LAMP2A knockdown versus control vector in human glioblastoma stem cells

LAMP2A is the lysosomal membrane receptor that substrate proteins must bind to enter lysosomes by chaperone-mediated autophagy, so its level sets the pathway's activity. Patient-derived glioblastoma stem cells were given an shRNA against LAMP2A or a control vector. Whole-cell proteomes were then compared by label-free mass spectrometry.

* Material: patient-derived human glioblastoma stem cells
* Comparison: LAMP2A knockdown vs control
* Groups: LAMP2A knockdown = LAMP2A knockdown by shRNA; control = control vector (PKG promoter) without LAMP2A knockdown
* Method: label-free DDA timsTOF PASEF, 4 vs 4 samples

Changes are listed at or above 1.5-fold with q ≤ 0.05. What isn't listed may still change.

Of 2420 proteins compared, 8 were higher and 18 lower in “LAMP2A knockdown” than in “control”.

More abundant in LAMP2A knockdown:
2'-5'-oligoadenylate synthase 2 (OAS2): 12×; Interferon-induced GTP-binding protein Mx2 (MX2): 10×; 2'-5'-oligoadenylate synthase 1 (OAS1): 3.4×; Ubiquitin-like protein ISG15 (ISG15): 3×; Interferon-induced GTP-binding protein Mx1 (MX1): 3×; Signal transducer and activator of transcription 1-alpha/beta (STAT1): 2×; Gamma-interferon-inducible protein 16 (IFI16): 2×; Polyribonucleotide nucleotidyltransferase 1, mitochondrial (PNPT1): 1.6×.

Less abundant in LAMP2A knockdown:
Laminin subunit alpha-5 (LAMA5): 7.6×; Metal cation symporter ZIP14 (SLC39A14): 7.2×; Parafibromin (CDC73): 6.4×; SPARC (SPARC): 4×; Extracellular superoxide dismutase [Cu-Zn] (SOD3): 3×; Acyl-CoA 6-desaturase (FADS2): 2.9×; CD109 antigen (CD109): 2.7×; Collagen alpha-1(VI) chain (COL6A1): 2.4×; 5'-3' exonuclease PLD3 (PLD3): 2.1×; Thy-1 membrane glycoprotein (THY1): 1.8×; Procollagen-lysine,2-oxoglutarate 5-dioxygenase 2 (PLOD2): 1.8×; Integrin beta-4 (ITGB4): 1.8×.
Ribosome-binding protein 1 (RRBP1): 1.7×; Phosphatidylinositol-binding clathrin assembly protein (PICALM): 1.6×; Pyrroline-5-carboxylate reductase 2 (PYCR2): 1.6×; T-complex protein 1 subunit eta (CCT7): 1.6×; T-complex protein 1 subunit alpha (TCP1): 1.6×; Cathepsin D (CTSD): 1.6×.

The proteins that rise with knockdown form an interferon-stimulated set: OAS1, OAS2, MX1, MX2, ISG15, STAT1 and IFI16. Among the proteins that fall are several extracellular matrix and adhesion components, including LAMA5, SPARC, COL6A1, SOD3 and ITGB4. Total LAMP2 falls only modestly, probably because the measured protein includes the LAMP2B and LAMP2C isoforms that the shRNA does not target; an interferon response to the shRNA itself cannot be ruled out.